VIT_05s0051g00650 – Probable voltage-gated potassium channel subunit beta, Vitis vinifera [F6HS56]

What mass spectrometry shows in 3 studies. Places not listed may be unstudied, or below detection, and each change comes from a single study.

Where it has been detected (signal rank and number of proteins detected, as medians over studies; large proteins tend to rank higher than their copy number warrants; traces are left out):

berry mesocarp  no. 210 of 1400 (1 study)
berry skin (Vitis vinifera with Vitis berlandieri with Vitis riparia)  no. 250 of 1000 (1 study)
berry skin  no. 350 of 1000 (1 study)
berry skin (Vitis vinifera with Vitis labrusca)  no. 320 of 820 (1 study)
leaf  no. 680 of 2900 (1 study)
leaf (Vitis vinifera with Grapevine red blotch virus)  no. 700 of 3000 (1 study)
leaf petiole (Vitis vinifera with Grapevine red blotch virus)  no. 860 of 4000 (1 study)
leaf petiole  no. 1100 of 3900 (1 study)
young leaf  no. 1000 of 2400 (1 study)
young leaf (Vitis vinifera with Grapevine red blotch virus)  no. 1100 of 2400 (1 study)